VASP, Vasodilator stimulated phosphoprotein in Equus caballus [F6VZY5]

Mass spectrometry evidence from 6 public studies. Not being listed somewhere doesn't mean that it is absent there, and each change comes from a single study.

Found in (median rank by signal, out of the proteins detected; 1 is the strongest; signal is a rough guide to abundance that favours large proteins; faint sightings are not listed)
myofibroblasts — rank 340 of 3200 (1 study)
right ventricle — rank 1500 of 4600 (1 study)
left ventricle — rank 1600 of 4500 (1 study)
common digital extensor tendon — rank 1500 of 3800 (1 study)
superficial digital flexor tendon — rank 1600 of 4600 (1 study)
left atrium — rank 1500 of 3100 (3 studies, 1200 to 2000)
deep digital flexor tendon — rank 1700 of 3900 (1 study)
right atrium — rank 1700 of 3900 (2 studies, 1400 to 2000)
articular cartilage — rank 1500 of 3000 (1 study)